Canis lupus SLC12A4, K-Cl cotransporter

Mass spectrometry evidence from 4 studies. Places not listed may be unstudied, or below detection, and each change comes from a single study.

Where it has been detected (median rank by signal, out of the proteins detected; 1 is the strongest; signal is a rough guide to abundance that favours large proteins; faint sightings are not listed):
cerebrospinal fluid  #340 of 1000 (1 study)
endothelial colony-forming cells  #4300 of 7200 (1 study)

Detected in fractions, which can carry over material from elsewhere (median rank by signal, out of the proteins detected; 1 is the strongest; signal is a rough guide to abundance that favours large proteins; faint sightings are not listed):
cerebrospinal fluid, SEC fraction 5  #240 of 1200 (1 study)
cerebrospinal fluid, SEC fraction 4  #260 of 1100 (1 study)
dog uterine stromal cells, extracellular vesicles  #620 of 2200 (1 study)

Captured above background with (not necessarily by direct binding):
claudin 1 pull-down vs GFP alone — anti-GFP pull-downs from MDCK-C7 cells expressing tagged human claudins or GFP — 2.7x (n=4)
claudin 14 pull-down vs GFP alone — anti-GFP pull-downs from MDCK-C7 cells expressing tagged human claudins or GFP — 3.6x (n=4)
claudin 15 pull-down vs GFP alone — anti-GFP pull-downs from MDCK-C7 cells expressing tagged human claudins or GFP — 2.7x (n=4)
claudin 16 pull-down vs GFP alone — anti-GFP pull-downs from MDCK-C7 cells expressing tagged human claudins or GFP — 2.1x (n=3); this study has 6 more such comparisons

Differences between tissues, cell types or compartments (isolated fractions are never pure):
SEC fraction 3 vs SEC fraction 4 — pooled cerebrospinal fluid from dogs — 4x lower (n=3)
SEC fraction 3 vs SEC fraction 5 — pooled cerebrospinal fluid from dogs — 3x lower (n=3)